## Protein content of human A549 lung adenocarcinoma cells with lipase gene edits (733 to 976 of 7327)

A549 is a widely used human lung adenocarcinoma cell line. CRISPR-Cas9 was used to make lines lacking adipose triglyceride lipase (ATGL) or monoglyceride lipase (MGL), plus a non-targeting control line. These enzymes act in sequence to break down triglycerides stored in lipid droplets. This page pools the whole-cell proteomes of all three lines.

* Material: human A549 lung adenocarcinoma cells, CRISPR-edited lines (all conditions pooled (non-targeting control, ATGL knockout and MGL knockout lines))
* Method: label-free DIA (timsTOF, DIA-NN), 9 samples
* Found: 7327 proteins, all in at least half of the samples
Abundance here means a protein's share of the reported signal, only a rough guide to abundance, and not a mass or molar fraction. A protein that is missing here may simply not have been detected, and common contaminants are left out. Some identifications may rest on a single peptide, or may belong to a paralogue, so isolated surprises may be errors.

* SH3BGRL, Adapter SH3BGRL: 230 ppm
* RNPEP, Aminopeptidase B: 230 ppm
* ATP5ME, ATP synthase F(0) complex subunit e, mitochondrial: 230 ppm
* UBTF, Nucleolar transcription factor 1: 230 ppm
* VARS1, Valine--tRNA ligase: 230 ppm
* SRP9, Signal recognition particle 9 kDa protein: 230 ppm
* TM9SF3, Transmembrane 9 superfamily member 3: 230 ppm
* SNU13, NHP2-like protein 1: 230 ppm
* WDR77, Methylosome protein WDR77: 230 ppm
* RPLP1, Large ribosomal subunit protein P1: 230 ppm, found in 6 of 9
* PSMA6, Proteasome subunit alpha type-6: 230 ppm
* TMA7, Translation machinery-associated protein 7: 230 ppm
* NSUN2, RNA cytosine C(5)-methyltransferase NSUN2: 230 ppm
* ADAM10, Disintegrin and metalloproteinase domain-containing protein 10: 230 ppm
* HINT2, Adenosine 5'-monophosphoramidase HINT2: 230 ppm
* TGFBI, Transforming growth factor-beta-induced protein ig-h3: 230 ppm
* NCEH1, Neutral cholesterol ester hydrolase 1: 230 ppm
* CNTN1, Contactin-1: 230 ppm
* MARS1, Methionine--tRNA ligase, cytoplasmic: 230 ppm
* ALDH1A3, Retinaldehyde dehydrogenase 3: 230 ppm
* PSMB5, Proteasome subunit beta type-5: 220 ppm
* DDX42, ATP-dependent RNA helicase DDX42: 220 ppm
* HMOX1, Heme oxygenase 1: 220 ppm
* ZYX, Zyxin: 220 ppm
* COPZ1, Coatomer subunit zeta-1: 220 ppm
* EBNA1BP2, Probable rRNA-processing protein EBP2: 220 ppm
* EIF3L, Eukaryotic translation initiation factor 3 subunit L: 220 ppm
* HNRNPAB, Heterogeneous nuclear ribonucleoprotein A/B: 220 ppm
* SEPTIN7, Septin-7: 220 ppm
* PRPF19, Pre-mRNA-processing factor 19: 220 ppm
* DHFR, Dihydrofolate reductase: 220 ppm
* CFL2, Cofilin-2: 220 ppm
* GNB2, Guanine nucleotide-binding protein G(I)/G(S)/G(T) subunit beta-2: 220 ppm
* CNBP, CCHC-type zinc finger nucleic acid binding protein: 220 ppm
* GLUD1, Glutamate dehydrogenase 1, mitochondrial: 220 ppm
* PPP1CB, Serine/threonine-protein phosphatase PP1-beta catalytic subunit: 220 ppm
* RBM39, RNA-binding protein 39: 220 ppm
* MCM7, DNA replication licensing factor MCM7: 220 ppm
* ZC3HAV1, Zinc finger CCCH-type antiviral protein 1: 220 ppm
* MSH2, DNA mismatch repair protein Msh2: 220 ppm
* SUCLG1, Succinate--CoA ligase [ADP/GDP-forming] subunit alpha, mitochondrial: 220 ppm
* GCLM, Glutamate--cysteine ligase regulatory subunit: 220 ppm
* NUDT5, ADP-sugar pyrophosphatase: 220 ppm
* PSMD7, 26S proteasome non-ATPase regulatory subunit 7: 220 ppm
* HSPBP1, Hsp70-binding protein 1: 220 ppm
* CAD, Multifunctional protein CAD: 220 ppm
* IL18, Interleukin-18: 220 ppm
* HDLBP, Vigilin: 220 ppm
* EIF4A3, Eukaryotic initiation factor 4A-III: 220 ppm
* GLS, Glutaminase kidney isoform, mitochondrial: 220 ppm
* CRYZ, Quinone oxidoreductase: 220 ppm
* UBE2I, SUMO-conjugating enzyme UBC9: 220 ppm
* DEK, Protein DEK: 220 ppm
* GALNT2, Polypeptide N-acetylgalactosaminyltransferase 2: 220 ppm
* RAB6A, Ras-related protein Rab-6A: 210 ppm
* ATP2B1, Plasma membrane calcium-transporting ATPase 1: 210 ppm
* TP53I3, Quinone oxidoreductase PIG3: 210 ppm
* ARHGAP1, Rho GTPase-activating protein 1: 210 ppm
* DYNC1I2, Cytoplasmic dynein 1 intermediate chain 2: 210 ppm
* NNMT, Nicotinamide N-methyltransferase: 210 ppm
* GALM, Galactose mutarotase: 210 ppm
* IDE, Insulin-degrading enzyme: 210 ppm
* SF1, Splicing factor 1: 210 ppm
* SFXN1, Sideroflexin-1: 210 ppm
* SLC25A13, Electrogenic aspartate/glutamate antiporter SLC25A13, mitochondrial: 210 ppm
* SDC1, Syndecan-1: 210 ppm
* SH3BGRL3, SH3 domain-binding glutamic acid-rich-like protein 3: 210 ppm
* CYC1, Cytochrome c1, heme protein, mitochondrial: 210 ppm
* PSME2, Proteasome activator complex subunit 2: 210 ppm
* XRN2, 5'-3' exoribonuclease 2: 210 ppm
* ACTR1A, Alpha-centractin: 210 ppm
* ACOT1, Acyl-coenzyme A thioesterase 1: 210 ppm
* SNRNP200, U5 small nuclear ribonucleoprotein 200 kDa helicase: 210 ppm
* GNG12, Guanine nucleotide-binding protein G(I)/G(S)/G(O) subunit gamma-12: 210 ppm
* SEC13, Protein SEC13 homolog: 210 ppm
* EIF3D, Eukaryotic translation initiation factor 3 subunit D: 210 ppm
* CLIP1, CAP-Gly domain-containing linker protein 1: 210 ppm
* GRPEL1, GrpE protein homolog 1, mitochondrial: 210 ppm
* ZNF207, BUB3-interacting and GLEBS motif-containing protein ZNF207: 210 ppm
* MYG1, MYG1 exonuclease: 210 ppm
* LMNB2, Lamin-B2: 210 ppm
* RCC1, Regulator of chromosome condensation: 210 ppm
* KIF5B, Kinesin-1 heavy chain: 210 ppm
* ARHGEF1, Rho guanine nucleotide exchange factor 1: 210 ppm
* TMEM97, Sigma intracellular receptor 2: 210 ppm
* STOM, Stomatin: 210 ppm
* MCM4, DNA replication licensing factor MCM4: 210 ppm
* TPD52, Tumor protein D52: 210 ppm
* NUDT21, Cleavage and polyadenylation specificity factor subunit 5: 210 ppm
* UBE2L3, Ubiquitin-conjugating enzyme E2 L3: 200 ppm
* ARPC2, Actin-related protein 2/3 complex subunit 2: 200 ppm
* PLOD2, Procollagen-lysine,2-oxoglutarate 5-dioxygenase 2: 200 ppm
* SLC12A2, Solute carrier family 12 member 2: 200 ppm
* EGFR, Epidermal growth factor receptor: 200 ppm
* MTPN, Myotrophin: 200 ppm
* HNRNPH2, Heterogeneous nuclear ribonucleoprotein H2: 200 ppm
* KARS1, Lysine--tRNA ligase: 200 ppm
* GFPT1, Glutamine--fructose-6-phosphate aminotransferase [isomerizing] 1: 200 ppm
* SNRPE, Small nuclear ribonucleoprotein E: 200 ppm
* LARS1, Leucine--tRNA ligase, cytoplasmic: 200 ppm
* EIF3G, Eukaryotic translation initiation factor 3 subunit G: 200 ppm
* RAB18, Ras-related protein Rab-18: 200 ppm
* ABCF2, ATP-binding cassette sub-family F member 2: 200 ppm
* PAIP1, Polyadenylate-binding protein-interacting protein 1: 200 ppm
* PSMB4, Proteasome subunit beta type-4: 200 ppm
* NAA15, N-alpha-acetyltransferase 15, NatA auxiliary subunit: 200 ppm
* DYNLL1, Dynein light chain 1, cytoplasmic: 200 ppm
* PLIN3, Perilipin-3: 200 ppm
* VPS29, Vacuolar protein sorting-associated protein 29: 200 ppm
* CSNK2B, Casein kinase II subunit beta: 200 ppm
* ABTB3, Ankyrin repeat- and BTB/POZ domain-containing protein 3: 200 ppm
* HPGD, 15-hydroxyprostaglandin dehydrogenase [NAD(+)]: 200 ppm
* TIMM13, Mitochondrial import inner membrane translocase subunit Tim13: 200 ppm
* SLC25A1, Tricarboxylate transport protein, mitochondrial: 200 ppm
* EIF5B, Eukaryotic translation initiation factor 5B: 200 ppm
* PEPD, Xaa-Pro dipeptidase: 200 ppm
* MSH6, DNA mismatch repair protein Msh6: 200 ppm
* CORO1B, Coronin-1B: 200 ppm
* UNC45A, Protein unc-45 homolog A: 200 ppm
* NPLOC4, Nuclear protein localization protein 4 homolog: 200 ppm
* SEC23A, Protein transport protein Sec23A: 200 ppm
* NSF, Vesicle-fusing ATPase: 200 ppm
* SURF4, Surfeit locus protein 4: 200 ppm
* MAGT1, Dolichyl-diphosphooligosaccharide--protein glycosyltransferase subunit MAGT1: 200 ppm
* SERPINH1, Serpin H1: 200 ppm
* SF3B1, Splicing factor 3B subunit 1: 200 ppm
* ACOT7, Cytosolic acyl coenzyme A thioester hydrolase: 200 ppm
* PSMD8, 26S proteasome non-ATPase regulatory subunit 8: 200 ppm
* GALK1, Galactokinase: 200 ppm
* CBR3, Carbonyl reductase [NADPH] 3: 200 ppm
* VTA1, Vacuolar protein sorting-associated protein VTA1 homolog: 200 ppm
* HEXB, Beta-hexosaminidase subunit beta: 190 ppm
* DIABLO, Diablo IAP-binding mitochondrial protein: 190 ppm
* VASP, Vasodilator-stimulated phosphoprotein: 190 ppm
* RPA1, Replication protein A 70 kDa DNA-binding subunit: 190 ppm
* SF3A1, Splicing factor 3A subunit 1: 190 ppm
* ARL8B, ADP-ribosylation factor-like protein 8B: 190 ppm
* S100A13, Protein S100-A13: 190 ppm
* GRB2, Growth factor receptor-bound protein 2: 190 ppm
* AKAP12, A-kinase anchor protein 12: 190 ppm
* HP1BP3, Heterochromatin protein 1-binding protein 3: 190 ppm
* EIF4G2, Eukaryotic translation initiation factor 4 gamma 2: 190 ppm
* RRP12, RRP12-like protein: 190 ppm
* EIF1AX, Eukaryotic translation initiation factor 1A, X-chromosomal: 190 ppm
* DDX46, Probable ATP-dependent RNA helicase DDX46: 190 ppm
* NAP1L4, Nucleosome assembly protein 1-like 4: 190 ppm
* PTMA, Prothymosin alpha: 190 ppm
* TRIM16, Tripartite motif-containing protein 16: 190 ppm
* NDUFB10, NADH dehydrogenase [ubiquinone] 1 beta subcomplex subunit 10: 190 ppm
* SSR1, Translocon-associated protein subunit alpha: 190 ppm
* SEC31A, Protein transport protein Sec31A: 190 ppm
* PODXL, Podocalyxin: 190 ppm
* RBBP4, Histone-binding protein RBBP4: 190 ppm
* FAH, Fumarylacetoacetase: 190 ppm
* ACTBL2, Beta-actin-like protein 2: 190 ppm, found in 8 of 9
* ERH, Enhancer of rudimentary homolog: 190 ppm
* RPL21, Large ribosomal subunit protein eL21: 190 ppm
* ATXN2L, Ataxin-2-like protein: 190 ppm
* GRHPR, Glyoxylate reductase/hydroxypyruvate reductase: 190 ppm
* CCAR2, Cell cycle and apoptosis regulator protein 2: 190 ppm
* AP1G1, AP-1 complex subunit gamma-1: 190 ppm
* ARPC1B, Actin-related protein 2/3 complex subunit 1B: 190 ppm
* ALCAM, CD166 antigen: 190 ppm
* SLC25A6, ADP/ATP translocase 3: 190 ppm
* CAV1, Caveolin-1: 190 ppm
* NSFL1C, NSFL1 cofactor p47: 190 ppm
* EFTUD2, 116 kDa U5 small nuclear ribonucleoprotein component: 190 ppm
* HEATR1, HEAT repeat-containing protein 1: 190 ppm
* PPP2CB, Serine/threonine-protein phosphatase 2A catalytic subunit beta isoform: 190 ppm
* BAX, Apoptosis regulator BAX: 190 ppm
* MAPK1, Mitogen-activated protein kinase 1: 190 ppm
* PAFAH1B2, Platelet-activating factor acetylhydrolase IB subunit alpha2: 190 ppm
* HAT1, Histone acetyltransferase type B catalytic subunit: 190 ppm
* PRPS1, Ribose-phosphate pyrophosphokinase 1: 180 ppm
* SRP68, Signal recognition particle subunit SRP68: 180 ppm
* MCU, Calcium uniporter protein, mitochondrial: 180 ppm
* RAB10, Ras-related protein Rab-10: 180 ppm
* ELOB, Elongin-B: 180 ppm
* ALDH9A1, 4-trimethylaminobutyraldehyde dehydrogenase: 180 ppm
* ATP5F1C, ATP synthase F(1) complex subunit gamma, mitochondrial: 180 ppm
* NIBAN2, Protein Niban 2: 180 ppm
* GSS, Glutathione synthetase: 180 ppm
* GSTK1, Glutathione S-transferase kappa 1: 180 ppm
* ITPA, Inosine triphosphate pyrophosphatase: 180 ppm
* HNRNPUL2, Heterogeneous nuclear ribonucleoprotein U-like protein 2: 180 ppm
* ARL8A, ADP-ribosylation factor-like protein 8A: 180 ppm
* HM13, Signal peptide peptidase: 180 ppm
* EPB41L1, Band 4.1-like protein 1: 180 ppm
* DENR, Density-regulated protein: 180 ppm
* SF3A3, Splicing factor 3A subunit 3: 180 ppm
* EMD, Emerin: 180 ppm
* CAVIN1, Caveolae-associated protein 1: 180 ppm
* SPCS3, Signal peptidase complex subunit 3: 180 ppm
* PSMD2, 26S proteasome non-ATPase regulatory subunit 2: 180 ppm
* CHMP2B, Charged multivesicular body protein 2b: 180 ppm
* PNPT1, Polyribonucleotide nucleotidyltransferase 1, mitochondrial: 180 ppm
* ABCC6, ATP-binding cassette sub-family C member 6: 180 ppm
* PSMB3, Proteasome subunit beta type-3: 180 ppm
* AP2S1, AP-2 complex subunit sigma: 180 ppm
* GOT1, Aspartate aminotransferase, cytoplasmic: 180 ppm
* PLD3, 5'-3' exonuclease PLD3: 180 ppm
* SNW1, SNW domain-containing protein 1: 180 ppm
* NANS, N-acetylneuraminate-9-phosphate synthase: 180 ppm
* DAZAP1, DAZ-associated protein 1: 180 ppm
* QSER1, Glutamine and serine-rich protein 1: 180 ppm
* NUP214, Nuclear pore complex protein Nup214: 180 ppm
* DDX19A, ATP-dependent RNA helicase DDX19A: 180 ppm
* CARS1, Cysteine--tRNA ligase, cytoplasmic: 180 ppm
* ACO2, Aconitate hydratase, mitochondrial: 180 ppm
* HCFC1, Host cell factor 1: 170 ppm
* PRKAR2A, cAMP-dependent protein kinase type II-alpha regulatory subunit: 170 ppm
* ALDH7A1, Alpha-aminoadipic semialdehyde dehydrogenase: 170 ppm
* COA6, Cytochrome c oxidase assembly factor 6 homolog: 170 ppm
* LANCL1, Glutathione S-transferase LANCL1: 170 ppm
* SRRT, Serrate RNA effector molecule homolog: 170 ppm
* ECHS1, Enoyl-CoA hydratase, mitochondrial: 170 ppm
* STRAP, Serine-threonine kinase receptor-associated protein: 170 ppm
* IPO4, Importin-4: 170 ppm
* ACSL3, Fatty acid CoA ligase Acsl3: 170 ppm
* BTF3, Transcription factor BTF3: 170 ppm
* CYRIB, CYFIP-related Rac1 interactor B: 170 ppm
* REEP5, Receptor expression-enhancing protein 5: 170 ppm
* RPS24, Small ribosomal subunit protein eS24: 170 ppm
* FH, Fumarate hydratase, mitochondrial: 170 ppm
* PAK2, Serine/threonine-protein kinase PAK 2: 170 ppm
* DNAJA1, DnaJ homolog subfamily A member 1: 170 ppm
* NDUFB4, NADH dehydrogenase [ubiquinone] 1 beta subcomplex subunit 4: 170 ppm
* SAFB, Scaffold attachment factor B1: 170 ppm
* ECI1, Enoyl-CoA delta isomerase 1, mitochondrial: 170 ppm
* RNPS1, RNA-binding protein with serine-rich domain 1: 170 ppm
* RBM4, RNA-binding protein 4: 170 ppm
* TIMM50, Mitochondrial import inner membrane translocase subunit TIM50: 170 ppm
* SHTN1, Shootin-1: 170 ppm
* SSB, Lupus La protein: 170 ppm
* LMCD1, LIM and cysteine-rich domains protein 1: 170 ppm
* CIAPIN1, Anamorsin: 170 ppm
* APEH, Acylamino-acid-releasing enzyme: 170 ppm
* DBNL, Drebrin-like protein: 170 ppm
* DDX18, ATP-dependent RNA helicase DDX18: 170 ppm
* CPT1A, Carnitine O-palmitoyltransferase 1, liver isoform: 170 ppm
* CYP24A1, 1,25-dihydroxyvitamin D(3) 24-hydroxylase, mitochondrial: 170 ppm
* NHERF1, Na(+)/H(+) exchange regulatory cofactor NHE-RF1: 170 ppm
* UBAP2L, Ubiquitin-associated protein 2-like: 170 ppm
* SNRPA, U1 small nuclear ribonucleoprotein A: 170 ppm